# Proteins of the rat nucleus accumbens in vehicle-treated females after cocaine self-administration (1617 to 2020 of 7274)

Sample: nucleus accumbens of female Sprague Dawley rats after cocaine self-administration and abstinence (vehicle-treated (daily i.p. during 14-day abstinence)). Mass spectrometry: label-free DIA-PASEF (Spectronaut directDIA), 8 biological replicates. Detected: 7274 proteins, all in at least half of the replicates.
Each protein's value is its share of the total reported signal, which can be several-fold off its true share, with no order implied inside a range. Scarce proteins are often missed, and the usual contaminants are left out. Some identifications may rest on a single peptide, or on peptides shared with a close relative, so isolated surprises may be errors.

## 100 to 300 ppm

| Symbol | Description |
| --- | --- |
| AABR07034438.1 | UBX domain protein 7 |
| AABR07060872.1 | Ig-like domain-containing protein |
| Acss1 | Acetyl-coenzyme A synthetase |
| Adissp | Adipose-secreted signaling protein |
| Agap1 | ArfGAP with GTPase domain, ankyrin repeat and PH domain 1 |
| Akr1b10 | Aldo-keto reductase family 1, member B8 |
| Aldh3a2 | Aldehyde dehydrogenase family 3 member A2 |
| Aldh7a1 | Alpha-aminoadipic semialdehyde dehydrogenase |
| Ank2 | Ankyrin 2 |
| Anxa6 | Annexin |
| App | Amyloid-beta precursor protein |
| Arhgap1 | Rho GTPase activating protein 1 |
| Arl2 | ADP-ribosylation factor-like protein 2 |
| Armt1 | Damage-control phosphatase ARMT1 |
| Asap1 | ArfGAP with SH3 domain, ankyrin repeat and PH domain 1 |
| Atp13a1 | Endoplasmic reticulum transmembrane helix translocase |
| Bcl2l13 | Bcl2-like 13 |
| Bles03 | UPF0696 protein C11orf68 homolog |
| Bzw2 | eIF5-mimic protein 1 |
| Ca1 | Carbonic anhydrase 1 |
| Cacng2 | Voltage-dependent calcium channel gamma-2 subunit |
| Cacng8 | Voltage-dependent calcium channel gamma-8 subunit |
| Capn2 | Calpain-2 catalytic subunit |
| Car10 | Carbonic anhydrase-related protein 10 |
| Cars2 | cysteine--tRNA ligase |
| Caskin1 | Caskin-1 |
| Cd99l2 | CD99 antigen-like protein 2 |
| Cdh11 | Cadherin 11 |
| Clip1 | CAP-Gly domain-containing linker protein 1 |
| Clpb | Caseinolytic mitochondrial matrix peptidase chaperone subunit B |
| Clpp | ATP-dependent Clp protease proteolytic subunit |
| Clu | Clusterin |
| Cops8 | COP9 signalosome complex subunit 8 |
| Cst3 | Cystatin-C |
| Cttnbp2 | Cortactin-binding protein 2 |
| Cyria | CYFIP-related Rac1 interactor A |
| Cyth2 | Cytohesin-2 |
| Dab2ip | Disabled homolog 2-interacting protein |
| Dag1 | Dystroglycan 1 |
| Dcaf7 | DDB1 and CUL4 associated factor 7 |
| Dctn1 | Dynactin subunit 1 |
| Denr | Density-regulated protein |
| Dhx15 | RNA helicase |
| Dynlt3 | Dynein light chain Tctex-type 3 |
| Eif1 | Eukaryotic translation initiation factor 1 |
| Eif3l | Eukaryotic translation initiation factor 3 subunit L |
| Eif4g1 | Eukaryotic translation initiation factor 4 gamma 1 |
| Epdr1 | Mammalian ependymin-related protein 1 |
| Ewsr1 | EWS RNA-binding protein 1 |
| Faim2 | Protein lifeguard 2 |
| Fam114a2 | Family with sequence similarity 114, member A2 |
| Fau | Small ribosomal subunit protein eS30 |
| Fbxo11 | F-box only protein 11 |
| Fgf12 | Fibroblast growth factor 12 |
| Fn3krp | protein-ribulosamine 3-kinase |
| Fnbp1 | Formin-binding protein 1 |
| Fubp3 | Far upstream element binding protein 3 |
| Gjc3 | Gap junction protein |
| Gmpr2 | GMP reductase |
| Gnl1 | Guanine nucleotide-binding protein-like 1 |
| Gnpda1 | Glucosamine-6-phosphate isomerase |
| Golgb1 | Golgin B1 |
| Grm3 | Metabotropic glutamate receptor 3 |
| Gstt3 | glutathione transferase |
| Hmga1 | High mobility group protein HMG-I/HMG-Y |
| Hnrnpr | Heterogeneous nuclear ribonucleoprotein R |
| Hsd17b12 | Very-long-chain 3-oxoacyl-CoA reductase |
| Ilf2 | Interleukin enhancer binding factor 2 |
| Ilf3 | Interleukin enhancer-binding factor 3 |
| Inpp1 | inositol-1,4-bisphosphate 1-phosphatase |
| Ipo4 | Importin 4 |
| Iscu | Iron-sulfur cluster assembly enzyme |
| Itga6 | Integrin subunit alpha 6 |
| Jmy | Junction mediating and regulatory protein, p53 cofactor |
| Kalrn | Kalirin |
| Klc1 | Kinesin light chain 1 |
| Lamp1 | Lysosome-associated membrane glycoprotein 1 |
| Limch1 | LIM and calponin homology domains 1 |
| Lmnb2 | Lamin B2 |
| Lnpk | Endoplasmic reticulum junction formation protein lunapark |
| Lpin2 | phosphatidate phosphatase |
| Lrba | LPS responsive beige-like anchor protein |
| Lta4h | Leukotriene A-4 hydrolase |
| Lynx1 | Ly-6/neurotoxin-like protein 1 |
| Lypla2 | Acyl-protein thioesterase 2 |
| Maip1 | m-AAA protease-interacting protein 1, mitochondrial |
| Mff | Mitochondrial fission factor |
| Mthfd1l | formate--tetrahydrofolate ligase |
| Myadm | Myeloid-associated differentiation marker |
| Myl3 | Myosin light chain 3 |
| Nans | N-acetylneuraminate synthase |
| Ncs1 | Neuronal calcium sensor 1 |
| Nebl | Lasp-2 |
| Nlgn1 | Neuroligin-1 |
| Nrgn | Neurogranin |
| Nrxn1 | Neurexin-1 |
| Nucb1 | Nucleobindin-1 |
| Ogt | UDP-N-acetylglucosamine--peptide N-acetylglucosaminyltransferase 110 kDa subunit |
| Osbp | Oxysterol-binding protein |
| Pak2 | Serine/threonine-protein kinase PAK 2 |
| Pank2 | Pantothenate kinase 2 |
| Pdk3 | Protein-serine/threonine kinase |
| Pdlim4 | PDZ and LIM domain protein 4 |
| Pfkl | ATP-dependent 6-phosphofructokinase, liver type |
| Pgm2 | Phosphoglucomutase 2 |
| Pgm2l1 | Phosphoglucomutase 2-like 1 |
| Pgp | Glycerol-3-phosphate phosphatase |
| Pias2 | E3 SUMO-protein ligase PIAS2 |
| Pip4k2a | Phosphatidylinositol 5-phosphate 4-kinase type-2 alpha |
| Plcd3 | Phosphoinositide phospholipase C |
| Ppfia3 | PTPRF interacting protein alpha 3 |
| Ppm1e | Protein phosphatase 1E |
| Ppm1f | Protein phosphatase 1F |
| Ppp1r13b | Protein phosphatase 1, regulatory subunit 13B |
| Ppp1r14a | Protein phosphatase 1 regulatory subunit 14A |
| Ppp2r5e | Serine/threonine-protein phosphatase 2A 56 kDa regulatory subunit |
| Ppp4c | Serine/threonine-protein phosphatase 4 catalytic subunit |
| Prpf19 | Pre-mRNA-processing factor 19 |
| Prpf8 | Pre-mRNA processing factor 8 |
| Psmb1 | Proteasome subunit beta |
| Psmd4 | 26S proteasome non-ATPase regulatory subunit 4 |
| Ptpn9 | Tyrosine-protein phosphatase non-receptor type 9 |
| Ptpra | Receptor-type tyrosine-protein phosphatase alpha |
| Ptprn2 | Receptor-type tyrosine-protein phosphatase N2 |
| Ptprs | Receptor-type tyrosine-protein phosphatase S |
| Rab14 | Ras-related protein Rab-14 |
| Rab21 | Ras-related protein Rab-21 |
| Ranbp2 | RAN binding protein 2 |
| Rbck1 | RanBP-type and C3HC4-type zinc finger-containing protein 1 |
| Rbm14 | RNA binding motif protein 14 |
| Reep2 | Receptor expression-enhancing protein |
| Rhoa | Transforming protein RhoA |
| Riok3 | Serine/threonine-protein kinase RIO3 |
| Ripor2 | Rho family-interacting cell polarization regulator 2 |
| Rnf14 | RBR-type E3 ubiquitin transferase |
| Rpl12 | Large ribosomal subunit protein uL11 |
| Rpl22 | Large ribosomal subunit protein eL22 |
| Rpl26 | Large ribosomal subunit protein uL24 |
| Rpl27a | Large ribosomal subunit protein uL15 |
| Rps6ka2 | Ribosomal protein S6 kinase |
| Rragd | Ras-related GTP-binding protein |
| Ryr2 | Ryanodine receptor 2 |
| Sarnp | SAP domain-containing ribonucleoprotein |
| Sars2 | serine--tRNA ligase |
| Sart3 | Spliceosome associated factor 3, U4/U6 recycling protein |
| Scamp1 | Secretory carrier-associated membrane protein 1 |
| Scyl1 | N-terminal kinase-like protein |
| Sec14l2 | SEC14-like lipid binding 2 |
| Sec23a | Protein transport protein SEC23 |
| Sh2b1 | SH2B adapter protein 1 |
| Slc22a23 | Solute carrier family 22 member 23 |
| Slc25a10 | Mitochondrial dicarboxylate carrier |
| Slc26a3 | Chloride anion exchanger |
| Snd1 | Staphylococcal nuclease domain-containing protein 1 |
| Snrnp200 | U5 small nuclear ribonucleoprotein 200 kDa helicase |
| Ssb | Small RNA binding exonuclease protection factor La |
| Stam | Signal transducing adaptor molecule |
| Stat1 | Signal transducer and activator of transcription |
| Stk24 | Serine/threonine-protein kinase 24 |
| Strap | Serine-threonine kinase receptor-associated protein |
| Stxbp5 | Syntaxin-binding protein 5 |
| Sult4a1 | Sulfotransferase 4A1 |
| Sypl1 | Synaptophysin-like 1 |
| Syt3 | Synaptotagmin 3 |
| Tcp11l1 | T-complex 11 like 1 |
| Tfam | Transcription factor A, mitochondrial |
| Timm50 | Mitochondrial import inner membrane translocase subunit TIM50 |
| Tjp1 | Tight junction protein ZO-1 |
| Tmem126a | Transmembrane protein 126A |
| Tmem254 | Transmembrane protein 254 |
| Tmem63b | Transmembrane protein 63B |
| Tpm2 | Tropomyosin beta chain |
| Tpmt | Thiopurine S-methyltransferase |
| Traf3 | TNF receptor-associated factor |
| Trappc10 | Trafficking protein particle complex subunit 10 |
| Trpv2 | Transient receptor potential cation channel subfamily V member 2 |
| Tsg101 | Tumor susceptibility gene 101 protein |
| Tsn | Translin |
| U2af1 | U2 small nuclear RNA auxiliary factor 1 |
| Ube3c | HECT-type E3 ubiquitin transferase |
| Uckl1 | Uridine-cytidine kinase |
| Usp46 | Ubiquitin carboxyl-terminal hydrolase 46 |
| Vps26a | Vacuolar protein sorting-associated protein 26A |
| Vta1 | Vesicle trafficking 1 |
| Vti1b | Vesicle transport through interaction with t-SNAREs homolog 1B |
| Wdr7 | WD repeat-containing protein 7 |
| Xpnpep1 | X-prolyl aminopeptidase 1 |
| Zbed5 | Coiled-coil-helix-coiled-coil-helix domain containing protein 2-like 2 |

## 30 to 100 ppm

| Symbol | Protein |
| --- | --- |
| AABR07051831.1 | Voltage-dependent anion-selective channel protein 2 |
| Ablim1 | Actin-binding LIM protein 1 |
| Ablim2 | Actin-binding LIM protein 2 |
| Abr | Active breakpoint cluster region-related protein |
| Acads | Short-chain specific acyl-CoA dehydrogenase, mitochondrial |
| Acyp1 | Acylphosphatase |
| Adk | Adenosine kinase |
| Agk | Acylglycerol kinase, mitochondrial |
| Akap10 | A-kinase anchoring protein 10 |
| Alyref | Aly/REF export factor |
| Anln | Anillin, actin binding protein |
| Anp32e | Acidic leucine-rich nuclear phosphoprotein 32 family member E |
| Anxa2 | Annexin A2 |
| Apex1 | DNA repair nuclease/redox regulator APEX1 |
| Appl1 | Adaptor protein, phosphotyrosine interacting with PH domain and leucine zipper 1 |
| Arhgap32 | Rho GTPase activating protein 32 |
| Arl3 | ADP-ribosylation factor-like protein 3 |
| Arl6ip5 | PRA1 family protein 3 |
| Armc10 | Armadillo repeat-containing protein 10 |
| Asah1 | Acid ceramidase |
| Asl | Argininosuccinate lyase |
| Atad3a | ATPase family AAA domain-containing protein 3A |
| Atl1 | Atlastin-1 |
| Atl2 | Atlastin GTPase 2 |
| Atp5pf | ATP synthase peripheral stalk subunit F6, mitochondrial |
| Atxn10 | Ataxin-10 |
| C9h2orf88 | Small membrane A-kinase anchor protein |
| Cab39 | Calcium binding protein 39 |
| Cacna1e | Voltage-dependent R-type calcium channel subunit alpha |
| Cadm4 | Cell adhesion molecule 4 |
| Calcoco1 | Calcium-binding and coiled-coil domain-containing protein 1 |
| Camk1d | Calcium/calmodulin-dependent protein kinase ID |
| Camkk2 | Calcium/calmodulin-dependent protein kinase kinase 2 |
| Caprin1 | Caprin-1 |
| Cav1 | Caveolin-1 |
| Ccar2 | Cell cycle and apoptosis regulator 2 |
| Ccdc28a | Coiled-coil domain containing 28A |
| Ccdc88a | Coiled coil domain containing 88A |
| Cdc42bpa | Serine/threonine-protein kinase MRCK alpha |
| Chn1 | Chimaerin |
| Cirbp | Cold-inducible RNA-binding protein |
| Clint1 | Clathrin interactor 1 |
| Cntnap1 | Contactin-associated protein 1 |
| Coasy | Coenzyme A synthase |
| Copa | Coatomer subunit alpha |
| Cops7a | COP9 signalosome subunit 7A |
| Cpne1 | Copine-1 |
| Cpne2 | Copine 2 |
| Cse1l | Exportin-2 |
| Csk | Tyrosine-protein kinase CSK |
| Csnk1e | non-specific serine/threonine protein kinase |
| Cstb | Cystatin-B |
| Ctdnep1 | CTD nuclear envelope phosphatase 1 |
| Cyb5r1 | NADH-cytochrome b5 reductase 1 |
| Cyp46a1 | Cytochrome P450, family 46, subfamily a, polypeptide 1 |
| Dars1 | Aspartate--tRNA ligase, cytoplasmic |
| Dctn4 | Dynactin subunit 4 |
| Ddah2 | Putative hydrolase DDAH2 |
| Ddx3x | RNA helicase |
| Dek | Protein DEK |
| Diaph1 | Protein diaphanous homolog 1 |
| Dis3l2 | DIS3-like exonuclease 2 |
| Dnaja2 | DnaJ heat shock protein family (Hsp40) member A2 |
| Dnajb6 | DnaJ heat shock protein family (Hsp40) member B6 |
| Dnph1 | 5-hydroxymethyl-dUMP N-hydrolase |
| Eci2 | Enoyl-CoA delta isomerase 2 |
| Eif2s2 | Eukaryotic translation initiation factor 2 subunit 2 |
| Eif3j | Eukaryotic translation initiation factor 3 subunit J |
| Eif4e | Eukaryotic translation initiation factor 4E |
| ENSRNOG00000069655 | glyceraldehyde-3-phosphate dehydrogenase (phosphorylating) |
| Ephx1 | Epoxide hydrolase 1 |
| Eps8 | Epidermal growth factor receptor kinase substrate 8 |
| Ero1a | ERO1-like protein alpha |
| Etfdh | Electron transfer flavoprotein-ubiquinone oxidoreductase, mitochondrial |
| Faf2 | FAS-associated factor 2 |
| Fam81a | Protein FAM81A |
| Fbxo3 | F-box only protein 3 |
| Fermt2 | FERM domain containing kindlin 2 |
| Fn3k | protein-ribulosamine 3-kinase |
| Gabrg2 | Gamma-aminobutyric acid receptor subunit gamma-2 |
| Gfus | GDP-L-fucose synthase |
| Gmps | GMP synthase [glutamine-hydrolyzing] |
| Gstz1 | maleylacetoacetate isomerase |
| Gtpbp1 | GTP-binding protein 1 |
| H2az1 | Histone H2A.Z |
| Hccs | Holocytochrome c-type synthase |
| Hdhd2 | Haloacid dehalogenase-like hydrolase domain-containing protein 2 |
| Hecw2 | HECT-type E3 ubiquitin transferase |
| Hexa | Beta-hexosaminidase subunit alpha |
| Higd1a | HIG1 domain family member 1A, mitochondrial |
| Hmox2 | Heme oxygenase 2 |
| Iah1 | Isoamyl acetate-hydrolyzing esterase 1 homolog |
| Iba57 | Iron-sulfur cluster assembly factor IBA57 |
| Igg-2a | Ig gamma-2A chain C region |
| Itpka | Inositol-trisphosphate 3-kinase A |
| Kctd16 | Potassium channel tetramerization domain containing 16 |
| Kidins220 | Kinase D-interacting substrate of 220 kDa |
| Lin7a | Protein lin-7 homolog A |
| Macf1 | Microtubule-actin crosslinking factor 1 |
| Manf | Mesencephalic astrocyte-derived neurotrophic factor |
| Map4k3 | Mitogen-activated protein kinase kinase kinase kinase 3 |
| Mlf1 | Myeloid leukemia factor 1 |
| Morn4 | MORN repeat-containing protein 4 |
| Mpp3 | MAGUK p55 subfamily member 3 |
| Mtch2 | Mitochondrial carrier 2 |
| Mtdh | Protein LYRIC |
| Mtmr9 | Myotubularin related protein 9 |
| Mvd | Diphosphomevalonate decarboxylase |
| Nae1 | NEDD8-activating enzyme E1 regulatory subunit |
| Nceh1 | Neutral cholesterol ester hydrolase 1 |
| Nck1 | Cytoplasmic protein |
| Nelfb | Negative elongation factor complex member B |
| Nova1 | RNA-binding protein Nova-1 |
| Nploc4 | Nuclear protein localization protein 4 homolog |
| Nras | GTPase NRas |
| Nsg2 | Neuronal vesicle trafficking-associated protein 2 |
| Nt5dc3 | 5'-nucleotidase domain containing 3 |
| Nudt5 | ADP-sugar pyrophosphatase |
| Nup153 | Nuclear pore complex protein Nup153 |
| Odr4 | Protein odr-4 homolog |
| Pabpc1l | Polyadenylate-binding protein |
| Pakap | A-kinase anchoring protein 2 |
| Pam16 | Presequence translocase associated motor 16 |
| Pcdh17 | Protocadherin 17 |
| Pclo | Protein piccolo |
| Pdcd6ip | Programmed cell death 6-interacting protein |
| Pde1a | Phosphodiesterase |
| Pdyn | Proenkephalin-B |
| Pfdn2 | Prefoldin subunit 2 |
| Pgs1 | CDP-diacylglycerol--glycerol-3-phosphate 3-phosphatidyltransferase |
| Plch2 | Phosphoinositide phospholipase C |
| Pld3 | 5'-3' exonuclease PLD3 |
| Plg | Plasminogen |
| Plxnc1 | Plexin C1 |
| Pnpo | Pyridoxine-5'-phosphate oxidase |
| Por | NADPH--cytochrome P450 reductase |
| Ppm1a | Protein phosphatase 1A |
| Ppm1b | Protein phosphatase 1B |
| Prkaa1 | 5'-AMP-activated protein kinase catalytic subunit alpha-1 |
| Prmt8 | Protein arginine methyltransferase 8 |
| Prrc2c | Proline-rich coiled-coil 2C |
| Psmb2 | Proteasome subunit beta type-2 |
| Psmc4 | 26S proteasome regulatory subunit 6B |
| Psmc5 | 26S proteasome regulatory subunit 8 |
| Psmc6 | Proteasome 26S subunit, ATPase 6 |
| Psmd1 | 26S proteasome non-ATPase regulatory subunit 1 |
| Psmd14 | Proteasome 26S subunit, non-ATPase 14 |
| Psme1 | Proteasome activator complex subunit 1 |
| Ptgds | Prostaglandin-H2 D-isomerase |
| Ptpn6 | Tyrosine-protein phosphatase non-receptor type |
| Puf60 | Poly(U)-binding-splicing factor PUF60 |
| Rab11fip5 | RAB11 family interacting protein 5 |
| Rab31 | Ras-related protein Rab-31 |
| Rab5b | small monomeric GTPase |
| Rabggta | Geranylgeranyl transferase type-2 subunit alpha |
| Ranbp3 | RAN binding protein 3 |
| Rheb | GTP-binding protein Rheb |
| Rnf123 | RING-type E3 ubiquitin transferase |
| Rpl13a | Large ribosomal subunit protein uL13 |
| Rpl27 | Large ribosomal subunit protein eL27 |
| Rpl39 | Large ribosomal subunit protein eL39 |
| Rpl9 | Large ribosomal subunit protein uL6 |
| Rpn1 | Dolichyl-diphosphooligosaccharide--protein glycosyltransferase subunit 1 |
| Rps28 | Small ribosomal subunit protein eS28 |
| Rtcb | RNA-splicing ligase RtcB homolog |
| Sbf1 | SET binding factor 1 |
| Scai | Suppressor of cancer cell invasion |
| Scamp3 | Secretory carrier-associated membrane protein |
| Scn3a | Sodium channel protein type 3 subunit alpha |
| Sec61b | Protein transport protein Sec61 subunit beta |
| Sema4b | Semaphorin 4B |
| Septin10 | Septin-10 |
| Setd7 | Histone-lysine N-methyltransferase SETD7 |
| Sfn | Stratifin |
| Shtn1 | Shootin-1 |
| Sirt5 | NAD-dependent protein deacylase sirtuin-5, mitochondrial |
| Slc12a9 | Solute carrier family 12 member 9 |
| Slc25a25 | Solute carrier family 25 member 25 |
| Slc25a51 | Mitochondrial nicotinamide adenine dinucleotide transporter SLC25A51 |
| Slc6a3 | Sodium-dependent dopamine transporter |
| Slc7a14 | Solute carrier family 7, member 14 |
| Snrnp70 | U1 small nuclear ribonucleoprotein 70 kDa |
| Snrpa | U1 small nuclear ribonucleoprotein A |
| Snx2 | Sorting nexin-2 |
| Spock2 | SPARC/osteonectin, cwcv and kazal like domains proteoglycan 2 |
| Srp54 | Signal recognition particle subunit SRP54 |
| Srp68 | Signal recognition particle subunit SRP68 |
| Srp72 | Signal recognition particle subunit SRP72 |
| Srr | Serine racemase |
| Srsf4 | Serine and arginine rich splicing factor 4 |
| Swi5 | DNA repair protein SWI5 homolog |
| Synrg | Synergin, gamma |
| Tafa2 | TAFA chemokine like family member 2 |
| Tars2 | Threonine--tRNA ligase, mitochondrial |
| Tbcd | Tubulin-specific chaperone D |
| Them4 | Acyl-coenzyme A thioesterase THEM4 |
| Thtpa | Thiamine-triphosphatase |
| Tmem163 | Transmembrane protein 163 |
| Tmx1 | Thioredoxin-related transmembrane protein 1 |
| Tnks1bp1 | Tankyrase 1 binding protein 1 |
| Top1 | DNA topoisomerase 1 |
| Top2b | DNA topoisomerase 2 |
| Tp53bp1 | Tumor protein p53 binding protein 1 |
| Tra2b | Transformer-2 protein homolog beta |
| Trappc12 | Trafficking protein particle complex subunit 12 |
| Ttyh2 | Protein tweety homolog |
| U2af2 | Splicing factor U2AF subunit |
| Uap1 | UDP-N-acetylglucosamine pyrophosphorylase 1 |
| Uba2 | SUMO-activating enzyme subunit 2 |
| Ubr4 | E3 ubiquitin-protein ligase UBR4 |
| Uchl5 | Ubiquitin carboxyl-terminal hydrolase |
| Vps52 | Vacuolar protein sorting-associated protein 52 homolog |
| Vti1a | Vesicle transport through interaction with t-SNAREs homolog 1A |
| Vwa5a | von Willebrand factor A domain-containing protein 5A |
| Wdr37 | WD repeat-containing protein 37 |
| Wdr48 | WD repeat-containing protein 48 |